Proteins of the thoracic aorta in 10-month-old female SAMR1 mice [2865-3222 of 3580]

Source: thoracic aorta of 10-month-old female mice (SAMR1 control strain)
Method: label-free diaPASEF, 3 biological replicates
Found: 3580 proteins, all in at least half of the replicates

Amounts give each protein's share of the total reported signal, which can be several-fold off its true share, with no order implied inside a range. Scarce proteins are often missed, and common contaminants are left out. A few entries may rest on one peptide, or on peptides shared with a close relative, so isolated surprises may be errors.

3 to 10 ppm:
Aamdc, Mth938 domain-containing protein [Q8R0P4]
Abcc1, Multidrug resistance-associated protein 1 [O35379]
Abcc9, ATP-binding cassette sub-family C member 9 [P70170]
Abcg2, Broad substrate specificity ATP-binding cassette transporter ABCG2 [Q7TMS5]
Abhd12, Lysophosphatidylserine lipase ABHD12 [Q99LR1]
Adpgk, ADP-dependent glucokinase [Q8VDL4]
Ahctf1, Protein ELYS [Q8CJF7]
Aida, Axin interactor, dorsalization-associated protein [Q8C4Q6]
Aldh16a1, Aldehyde dehydrogenase family 16 member A1 [Q571I9]
Aldh18a1, Delta-1-pyrroline-5-carboxylate synthase [Q9Z110]
Alpl, Alkaline phosphatase, tissue-nonspecific isozyme [P09242]
Aox1, Aldehyde oxidase 1 [O54754]
Ap1g1, AP-1 complex subunit gamma-1 [P22892]
Apof, Apolipoprotein F [Q91V80]
Aqp7, Aquaporin-7 [O54794]
Arf5, ADP-ribosylation factor 5 [P84084]
Arfgap1, ADP-ribosylation factor GTPase-activating protein 1 [Q9EPJ9]
Arfgap3, ADP-ribosylation factor GTPase-activating protein 3 [Q9D8S3]
Arfgef2, Brefeldin A-inhibited guanine nucleotide-exchange protein 2 [A2A5R2]
Arhgap6, Rho GTPase-activating protein 6 [O54834]
Arhgef12, Rho guanine nucleotide exchange factor 12 [Q8R4H2]
Arsb, Arylsulfatase B [P50429]
Asap2, Arf-GAP with SH3 domain, ANK repeat and PH domain-containing protein 2 [Q7SIG6]
Atpaf2, ATP synthase mitochondrial F1 complex assembly factor 2 [Q91YY4]
Bag5, BAG family molecular chaperone regulator 5 [Q8CI32]
Bche, Cholinesterase [Q03311]
Bcl2l1, Bcl-2-like protein 1 [Q64373]
Bcs1l, Mitochondrial chaperone BCS1 [Q9CZP5]
Bnip3l, BCL2/adenovirus E1B 19 kDa protein-interacting protein 3-like [Q9Z2F7]
Btf3, Transcription factor BTF3 [Q64152]
C1qtnf2, Complement C1q tumor necrosis factor-related protein 2 [Q9D8U4]
C1ra, Complement C1r-A subcomponent [Q8CG16]
C1s1, Complement C1s-1 subcomponent [Q8CG14]
Ca4, Carbonic anhydrase 4 [Q64444]
Capn5, Calpain-5 [O08688]
Casq2, Calsequestrin-2 [O09161]
Ccdc80, Coiled-coil domain-containing protein 80 [Q8R2G6]
Cd82, CD82 antigen [P40237]
Cdc42bpa, Serine/threonine-protein kinase MRCK alpha [Q3UU96]
Cdc5l, Cell division cycle 5-like protein [Q6A068]
Cdk5, Cyclin-dependent kinase 5 [P49615]
Cdkn1b, Cyclin-dependent kinase inhibitor 1B [P46414]
Cdkn2c, Cyclin-dependent kinase 4 inhibitor C [Q60772]
Cend1, Cell cycle exit and neuronal differentiation protein 1 [Q9JKC6]
Cilp, Cartilage intermediate layer protein 1 [Q66K08]
Cisd2, CDGSH iron-sulfur domain-containing protein 2 [Q9CQB5]
Clptm1, Putative lipid scramblase CLPTM1 [Q8VBZ3]
Cnot1, CCR4-NOT transcription complex subunit 1 [Q6ZQ08]
Cnrip1, CB1 cannabinoid receptor-interacting protein 1 [Q5M8N0]
Col28a1, Collagen alpha-1(XXVIII) chain [Q2UY11]
Commd4, COMM domain-containing protein 4 [Q9CQ02]
Cpb2, Carboxypeptidase B2 [Q9JHH6]
Cpped1, Serine/threonine-protein phosphatase CPPED1 [Q8BFS6]
Cpxm1, Probable carboxypeptidase X1 [Q9Z100]
Creg1, Protein CREG1 [O88668]
Crls1, Cardiolipin synthase (CMP-forming) [Q80ZM8]
Ctdsp1, Carboxy-terminal domain RNA polymerase II polypeptide A small phosphatase 1 [P58466]
Cul5, Cullin-5 [Q9D5V5]
D17h6s53e, Uncharacterized protein C6orf47 homolog [Q9Z1R4]
Dbn1, Drebrin [Q9QXS6]
Dcakd, Dephospho-CoA kinase domain-containing protein [Q8BHC4]
Ddah1, N(G),N(G)-dimethylarginine dimethylaminohydrolase 1 [Q9CWS0]
Ddc, Aromatic-L-amino-acid decarboxylase [O88533]
Dgat1, Diacylglycerol O-acyltransferase 1 [Q9Z2A7]
Dhtkd1, 2-oxoadipate dehydrogenase complex component E1 [A2ATU0]
Dkc1, H/ACA ribonucleoprotein complex subunit DKC1 [Q9ESX5]
Dmac2l, ATP synthase subunit s, mitochondrial [Q9CRA7]
Dock6, Dedicator of cytokinesis protein 6 [Q8VDR9]
Dpp7, Dipeptidyl peptidase 2 [Q9ET22]
Dynlt1, Dynein light chain Tctex-type 1 [P51807]
Ebp, 3-beta-hydroxysteroid-Delta(8),Delta(7)-isomerase [P70245]
Efnb2, Ephrin-B2 [P52800]
Egfr, Epidermal growth factor receptor [Q01279]
Eif2a, Eukaryotic translation initiation factor 2A [Q8BJW6]
Eif3m, Eukaryotic translation initiation factor 3 subunit M [Q99JX4]
Elmo2, Engulfment and cell motility protein 2 [Q8BHL5]
Epb41l1, Band 4.1-like protein 1 [Q9Z2H5]
Epn3, Epsin-3 [Q91W69]
Epx, Eosinophil peroxidase [P49290]
Exosc5, Exosome complex component RRP46 [Q9CRA8]
F12, Coagulation factor XII [Q80YC5]
Faf1, FAS-associated factor 1 [P54731]
Fbp1, Fructose-1,6-bisphosphatase 1 [Q9QXD6]
Fcgr2, Low affinity immunoglobulin gamma Fc region receptor II [P08101]
Fez2, Fasciculation and elongation protein zeta-2 [Q6TYB5]
Fkbp11, Peptidyl-prolyl cis-trans isomerase FKBP11 [Q9D1M7]
Fkbp8, Peptidyl-prolyl cis-trans isomerase FKBP8 [O35465]
Folh1, Glutamate carboxypeptidase 2 [O35409]
Gm2a, Ganglioside GM2 activator [Q60648]
Gng10, Guanine nucleotide-binding protein G(I)/G(S)/G(O) subunit gamma-10 [Q9CXP8]
Gns, N-acetylglucosamine-6-sulfatase [Q8BFR4]
Gypc, Glycophorin-C [Q78HU7]
Hacl1, 2-hydroxyacyl-CoA lyase 1 [Q9QXE0]
Hdhd2, Haloacid dehalogenase-like hydrolase domain-containing protein 2 [Q3UGR5]
Hgh1, Protein HGH1 homolog [Q8C3I8]
Hip1r, Huntingtin-interacting protein 1-related protein [Q9JKY5]
Hmgn5, High mobility group nucleosome-binding domain-containing protein 5 [Q9JL35]
Huwe1, E3 ubiquitin-protein ligase HUWE1 [Q7TMY8]
Igf2r, Cation-independent mannose-6-phosphate receptor [Q07113]
Inpp4a, Inositol polyphosphate-4-phosphatase type I A [Q9EPW0]
Irf2bpl, Probable E3 ubiquitin-protein ligase IRF2BPL [Q8K3X4]
Irf3, Interferon regulatory factor 3 [P70671]
Itm2b, Integral membrane protein 2B [O89051]
Khk, Ketohexokinase [P97328]
Kpna1, Importin subunit alpha-5 [Q60960]
L3hypdh, Trans-L-3-hydroxyproline dehydratase [Q9CXA2]
Lbp, Lipopolysaccharide-binding protein [Q61805]
Lrch1, Leucine-rich repeat and calponin homology domain-containing protein 1 [P62046]
Lrch3, DISP complex protein LRCH3 [Q8BVU0]
Lsm12, Protein LSM12 [Q9D0R8]
Map7d1, MAP7 domain-containing protein 1 [A2AJI0]
Mcat, Malonyl-CoA-acyl carrier protein transacylase, mitochondrial [Q8R3F5]
Mindy1, Ubiquitin carboxyl-terminal hydrolase MINDY-1 [Q76LS9]
Mix23, Protein MIX23 [Q8R3Q6]
Mpi, Mannose-6-phosphate isomerase [Q924M7]
Mpo, Myeloperoxidase [P11247]
Mrpl58, Large ribosomal subunit protein mL62 [Q8R035]
Mrps21, Small ribosomal subunit protein bS21m [P58059]
Mta2, Metastasis-associated protein MTA2 [Q9R190]
Mtrex, Exosome RNA helicase MTR4 [Q9CZU3]
Mybpc2, Myosin-binding protein C, fast-type [Q5XKE0]
Nfs1, Cysteine desulfurase [Q9Z1J3]
Nipsnap3b, Protein NipSnap homolog 3B [Q9CQE1]
Nudt2, Bis(5'-nucleosyl)-tetraphosphatase [asymmetrical] [P56380]
Nup155, Nuclear pore complex protein Nup155 [Q99P88]
Nup54, Nuclear pore complex protein Nup54 [Q8BTS4]
Nup58, Nucleoporin p58/p45 [Q8R332]
Nup62, Nuclear pore glycoprotein p62 [Q63850]
Orm1, Alpha-1-acid glycoprotein 1 [Q60590]
Osbpl3, Oxysterol-binding protein-related protein 3 [Q9DBS9]
P2rx1, P2X purinoceptor 1 [P51576]
P3h1, Prolyl 3-hydroxylase 1 [Q3V1T4]
Papss2, Bifunctional 3'-phosphoadenosine 5'-phosphosulfate synthase 2 [O88428]
Pbld2/Pbld1, Phenazine biosynthesis-like domain-containing protein 2 [Q9CXN7]
Pdcl, Phosducin-like protein [Q9DBX2]
Peak1, Inactive tyrosine-protein kinase PEAK1 [Q69Z38]
Pex14, Peroxisomal membrane protein PEX14 [Q9R0A0]
Pgghg, Protein-glucosylgalactosylhydroxylysine glucosidase [Q8BP56]
Pgm3, Phosphoacetylglucosamine mutase [Q9CYR6]
Pigk, GPI-anchor transamidase [Q9CXY9]
Plbd1, Phospholipase B-like 1 [Q8VCI0]
Plxna4, Plexin-A4 [Q80UG2]
Pnpla8, Calcium-independent phospholipase A2-gamma [Q8K1N1]
Pnpt1, Polyribonucleotide nucleotidyltransferase 1, mitochondrial [Q8K1R3]
Pofut1, GDP-fucose protein O-fucosyltransferase 1 [Q91ZW2]
Ppox, Protoporphyrinogen oxidase [P51175]
Ppp6r1, Serine/threonine-protein phosphatase 6 regulatory subunit 1 [Q7TSI3]
Prmt1, Protein arginine N-methyltransferase 1 [Q9JIF0]
Prodh, Proline dehydrogenase 1, mitochondrial [Q9WU79]
Prpf4, U4/U6 small nuclear ribonucleoprotein Prp4 [Q9DAW6]
Prpf40a, Pre-mRNA-processing factor 40 homolog A [Q9R1C7]
Prrc2c, Protein PRRC2C [Q3TLH4]
Psip1, PC4 and SFRS1-interacting protein [Q99JF8]
Psme3, Proteasome activator complex subunit 3 [P61290]
Psph, Phosphoserine phosphatase [Q99LS3]
Ptrh2, Peptidyl-tRNA hydrolase 2, mitochondrial [Q8R2Y8]
Pycard, Apoptosis-associated speck-like protein containing a CARD [Q9EPB4]
Q6PIU9, Uncharacterized protein FLJ45252 homolog
Rab11fip5, Rab11 family-interacting protein 5 [Q8R361]
Rab34, Ras-related protein Rab-34 [Q64008]
Rab3a, Ras-related protein Rab-3A [P63011]
Ranbp3, Ran-binding protein 3 [Q9CT10]
Rap2c, Ras-related protein Rap-2c [Q8BU31]
Rbbp5, Retinoblastoma-binding protein 5 [Q8BX09]
Rdh11, Retinol dehydrogenase 11 [Q9QYF1]
Rfesd, Rieske domain-containing protein [Q8K2P6]
Rgn, Regucalcin [Q64374]
Rilpl1, RILP-like protein 1 [Q9JJC6]
Ripor1, Rho family-interacting cell polarization regulator 1 [Q68FE6]
Rnf123, E3 ubiquitin-protein ligase RNF123 [Q5XPI3]
Rpia, Ribose-5-phosphate isomerase [P47968]
S100b, Protein S100-B [P50114]
Sar1a, Small COPII coat GTPase SAR1A [P36536]
Sart3, Spliceosome associated factor 3, U4/U6 recycling protein [Q9JLI8]
Scaf8/Scaf4, SR-related and CTD-associated factor 8 [Q6DID3]
Scara5, Scavenger receptor class A member 5 [Q8K299]
Scly, Selenocysteine lyase [Q9JLI6]
Scube3, Signal peptide, CUB and EGF-like domain-containing protein 3 [Q66PY1]
Sec16a, Protein transport protein Sec16A [E9QAT4]
Sephs1, Selenide, water dikinase 1 [Q8BH69]
Septin4, Septin-4 [P28661]
Serpine1, Plasminogen activator inhibitor 1 [P22777]
Sf3b6, Splicing factor 3B subunit 6 [P59708]
Shmt1, Serine hydroxymethyltransferase, cytosolic [P50431]
Sirt3, NAD-dependent protein deacetylase sirtuin-3 [Q8R104]
Slc16a10, Monocarboxylate transporter 10 [Q3U9N9]
Slc25a32, Solute carrier family 25 member 32 [Q8BMG8]
Slc27a4, Long-chain fatty acid transport protein 4 [Q91VE0]
Slc2a3, Solute carrier family 2, facilitated glucose transporter member 3 [P32037]
Slc9a6, Sodium/hydrogen exchanger 6 [A1L3P4]
Smarca2, SWI/SNF-related matrix-associated actin-dependent regulator of chromatin subfamily A member 2 [Q6DIC0]
Smim12, Small integral membrane protein 12 [Q78RX3]
Smu1, WD40 repeat-containing protein SMU1 [Q3UKJ7]
Snap29, Synaptosomal-associated protein 29 [Q9ERB0]
Snrnp40, U5 small nuclear ribonucleoprotein 40 kDa protein [Q6PE01]
Srpx, Sushi-repeat-containing protein SRPX [Q9R0M3]
Ssbp1, Single-stranded DNA-binding protein, mitochondrial [Q9CYR0]
Stab1, Stabilin-1 [Q8R4Y4]
Stard10, START domain-containing protein 10 [Q9JMD3]
Stau1, Double-stranded RNA-binding protein Staufen homolog 1 [Q9Z108]
Sts, Steryl-sulfatase [P50427]
Tcn2, Transcobalamin-2 [O88968]
Tex264, Testis-expressed protein 264 homolog [E9Q137]
Tfrc, Transferrin receptor protein 1 [Q62351]
Thoc5, THO complex subunit 5 homolog [Q8BKT7]
Tmbim6, Bax inhibitor 1 [Q9D2C7]
Tmem19, Transmembrane protein 19 [Q91W52]
Tnnt3, Troponin T, fast skeletal muscle [Q9QZ47]
Trappc4, Trafficking protein particle complex subunit 4 [Q9ES56]
Trim3, Tripartite motif-containing protein 3 [Q9R1R2]
Trio, Triple functional domain protein [Q0KL02]
Trmt10c, tRNA methyltransferase 10 homolog C [Q3UFY8]
Tsc22d4, TSC22 domain family protein 4 [Q9EQN3]
Tspan8, Tetraspanin-8 [Q8R3G9]
Uaca, Uveal autoantigen with coiled-coil domains and ankyrin repeats [Q8CGB3]
Ube2h, Ubiquitin-conjugating enzyme E2 H [P62257]
Ube3a, Ubiquitin-protein ligase E3A [O08759]
Ufsp2, Ufm1-specific protease 2 [Q99K23]
Uros, Uroporphyrinogen-III synthase [P51163]
Usp47, Ubiquitin carboxyl-terminal hydrolase 47 [Q8BY87]
Vps13a, Intermembrane lipid transfer protein VPS13A [Q5H8C4]
Washc1, WASH complex subunit 1 [Q8VDD8]
Washc4, WASH complex subunit 4 [Q3UMB9]
Wdr26, WD repeat-containing protein 26 [Q8C6G8]
Wdr7, WD repeat-containing protein 7 [Q920I9]
Xpnpep3, Xaa-Pro aminopeptidase 3 [B7ZMP1]
Zbtb8os, Protein archease [Q505B7]
Zfpl1, Zinc finger protein-like 1 [Q9DB43]
Znf326, DBIRD complex subunit ZNF326 [O88291]

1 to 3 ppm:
Acox3, Peroxisomal acyl-coenzyme A oxidase 3 [Q9EPL9]
Actr10, Actin-related protein 10 [Q9QZB7]
Arhgef25, Rho guanine nucleotide exchange factor 25 [Q9CWR0]
Armc8, Armadillo repeat-containing protein 8 [Q9DBR3]
Arrb1, Beta-arrestin-1 [Q8BWG8]
Atg7, Ubiquitin-like modifier-activating enzyme ATG7 [Q9D906]
Atp6v1d, V-type proton ATPase subunit D [P57746]
Atp9a, Probable phospholipid-transporting ATPase IIA [O70228]
Aup1, Lipid droplet-regulating VLDL assembly factor AUP1 [P70295]
C8a, Complement component C8 alpha chain [Q8K182]
Cab39l, Calcium-binding protein 39-like [Q9DB16]
Cadm1, Cell adhesion molecule 1 [Q8R5M8]
Calhm5, Calcium homeostasis modulator protein 5 [Q8R100]
Capn7, Calpain-7 [Q9R1S8]
Carm1, Histone-arginine methyltransferase CARM1 [Q9WVG6]
Cask, Peripheral plasma membrane protein CASK [O70589]
Casp6, Caspase-6 [O08738]
Cdh11, Cadherin-11 [P55288]
Clic5, Chloride intracellular channel protein 5 [Q8BXK9]
Clstn1, Calsyntenin-1 [Q9EPL2]
Cmc1, COX assembly mitochondrial protein homolog [Q9CPZ8]
Coro2b, Coronin-2B [Q8BH44]
Cpox, Oxygen-dependent coproporphyrinogen-III oxidase, mitochondrial [P36552]
Cpsf7, Cleavage and polyadenylation specificity factor subunit 7 [Q8BTV2]
Csf1r, Macrophage colony-stimulating factor 1 receptor [P09581]
Ctnna2, Catenin alpha-2 [Q61301]
Dcxr, L-xylulose reductase [Q91X52]
Dnajc1, DnaJ homolog subfamily C member 1 [Q61712]
Dok1, Docking protein 1 [P97465]
Dtd1, D-aminoacyl-tRNA deacylase 1 [Q9DD18]
Dut, Deoxyuridine 5'-triphosphate nucleotidohydrolase [Q9CQ43]
Ehhadh, Peroxisomal bifunctional enzyme [Q9DBM2]
Enpp1, Ectonucleotide pyrophosphatase/phosphodiesterase family member 1 [P06802]
Ermap, Erythroid membrane-associated protein [Q9JLN5]
Exog, Nuclease EXOG, mitochondrial [Q8C163]
Fam120c, Constitutive coactivator of PPAR-gamma-like protein 2 [Q8C3F2]
Fcn1, Ficolin-1 [O70165]
Fndc3a, Fibronectin type-III domain-containing protein 3A [Q8BX90]
Fxr2, RNA-binding protein FXR2 [Q9WVR4]
Fxyd6, FXYD domain-containing ion transport regulator 6 [Q9D164]
Gabpa, GA-binding protein alpha chain [Q00422]
Gatad2a, Transcriptional repressor p66 alpha [Q8CHY6]
Gid8, Glucose-induced degradation protein 8 homolog [Q9D7M1]
Gigyf2, GRB10-interacting GYF protein 2 [Q6Y7W8]
Gpam, Glycerol-3-phosphate acyltransferase 1, mitochondrial [Q61586]
Gpld1, Phosphatidylinositol-glycan-specific phospholipase D [O70362]
Gstm7, Glutathione S-transferase Mu 7 [Q80W21]
Hars2, Histidine--tRNA ligase, mitochondrial [Q99KK9]
Hsd11b1, 11-beta-hydroxysteroid dehydrogenase 1 [P50172]
Hspa13, Heat shock 70 kDa protein 13 [Q8BM72]
Inpp1, Inositol polyphosphate 1-phosphatase [P49442]
Irgm1, Immunity-related GTPase family M protein 1 [Q60766]
Irgq, Immunity-related GTPase family Q protein [Q8VIM9]
Isy1, Pre-mRNA-splicing factor ISY1 homolog [Q69ZQ2]
Itgb2, Integrin beta-2 [P11835]
Itm2c, Integral membrane protein 2C [Q91VK4]
Itsn2, Intersectin-2 [Q9Z0R6]
Kel, Kell blood group glycoprotein homolog [Q9EQF2]
Krt7, Keratin, type II cytoskeletal 7 [Q9DCV7]
Lect2, Leukocyte cell-derived chemotaxin-2 [O88803]
Ltbp2, Latent-transforming growth factor beta-binding protein 2 [O08999]
Macf1, Microtubule-actin cross-linking factor 1, isoforms 1/2/3/4 [Q9QXZ0]
Mars2, Methionine--tRNA ligase, mitochondrial [Q499X9]
Masp1, Mannan-binding lectin serine protease 1 [P98064]
Mia2, Melanoma inhibitory activity protein 2 [Q91ZV0]
Mmp2, 72 kDa type IV collagenase [P33434]
Mrpl21, Large ribosomal subunit protein bL21m [Q9D1N9]
Mrps24, Small ribosomal subunit protein uS3m [Q9CQV5]
Mrps27, Small ribosomal subunit protein mS27 [Q8BK72]
Mrrf, Ribosome-recycling factor, mitochondrial [Q9D6S7]
Mtmr6, Phosphatidylinositol-3,5-bisphosphate 3-phosphatase MTMR6 [Q8VE11]
Myo6, Unconventional myosin-VI [Q64331]
Naa50, N-alpha-acetyltransferase 50 [Q6PGB6]
Nck2, Cytoplasmic protein NCK2 [O55033]
Nefh, Neurofilament heavy polypeptide [P19246]
Negr1, Neuronal growth regulator 1 [Q80Z24]
Nfyc, Nuclear transcription factor Y subunit gamma [P70353]
Nif3l1, NIF3-like protein 1 [Q9EQ80]
Nisch, Nischarin [Q80TM9]
Nit1, Deaminated glutathione amidase [Q8VDK1]
Nudcd2, NudC domain-containing protein 2 [Q9CQ48]
Nup35, Nucleoporin NUP35 [Q8R4R6]
Osbpl9, Oxysterol-binding protein-related protein 9 [A2A8Z1]
P03976, Ig kappa chain V-II region 17S29.1
Papss1, Bifunctional 3'-phosphoadenosine 5'-phosphosulfate synthase 1 [Q60967]
Pfas, Phosphoribosylformylglycinamidine synthase [Q5SUR0]
Pla2g15, Lysosomal phospholipase A and acyltransferase [Q8VEB4]
Plek, Pleckstrin [Q9JHK5]
Poldip2, Polymerase delta-interacting protein 2 [Q91VA6]
Polr2a, DNA-directed RNA polymerase II subunit RPB1 [P08775]
Ppih, Peptidyl-prolyl cis-trans isomerase H [Q9D868]
Prkab2, 5'-AMP-activated protein kinase subunit beta-2 [Q6PAM0]
Prkra, Interferon-inducible double-stranded RNA-dependent protein kinase activator A [Q9WTX2]
Ptbp2, Polypyrimidine tract-binding protein 2 [Q91Z31]
Rasa3, Ras GTPase-activating protein 3 [Q60790]
Rcc2, Protein RCC2 [Q8BK67]
Rufy1, RUN and FYVE domain-containing protein 1 [Q8BIJ7]
Scrib, Protein scribble homolog [Q80U72]
Selenop, Selenoprotein P [P70274]
Sh3kbp1, SH3 domain-containing kinase-binding protein 1 [Q8R550]
Skic8, Superkiller complex protein 8 [Q9ERF3]
Slc36a2, Proton-coupled amino acid transporter 2 [Q8BHK3]
Snap47, Synaptosomal-associated protein 47 [Q8R570]
Snrpc, U1 small nuclear ribonucleoprotein C [Q62241]
Snx27, Sorting nexin-27 [Q3UHD6]
Spryd7, SPRY domain-containing protein 7 [Q3TFQ1]
Srp14, Signal recognition particle 14 kDa protein [P16254]
Srp9, Signal recognition particle 9 kDa protein [P49962]
Srrm2, Serine/arginine repetitive matrix protein 2 [Q8BTI8]
Srrt, Serrate RNA effector molecule homolog [Q99MR6]
Stk38l, Serine/threonine-protein kinase 38-like [Q7TSE6]
Stx2, Syntaxin-2 [Q00262]
Syn1, Synapsin-1 [O88935]
Tbc1d17, TBC1 domain family member 17 [Q8BYH7]
Tbcd, Tubulin-specific chaperone D [Q8BYA0]
Tbcel, Tubulin-specific chaperone cofactor E-like protein [Q8C5W3]
Tbrg4, FAST kinase domain-containing protein 4 [Q91YM4]
Tnik/Map4k4/Mink1, Traf2 and NCK-interacting protein kinase [P83510]
Tnni2, Troponin I, fast skeletal muscle [P13412]
Tnnt1, Troponin T, slow skeletal muscle [O88346]
Tor1b, Torsin-1B [Q9ER41]
Tpsb2, Tryptase beta-2 [P21845]
Tra2a, Transformer-2 protein homolog alpha [Q6PFR5]
Tspan4, Tetraspanin-4 [Q9DCK3]
Ttc7b, Tetratricopeptide repeat protein 7B [E9Q6P5]
Ubxn7, UBX domain-containing protein 7 [Q6P5G6]
Unc13d, Protein unc-13 homolog D [B2RUP2]
Vamp2, Vesicle-associated membrane protein 2 [P63044]
Vps45, Vacuolar protein sorting-associated protein 45 [P97390]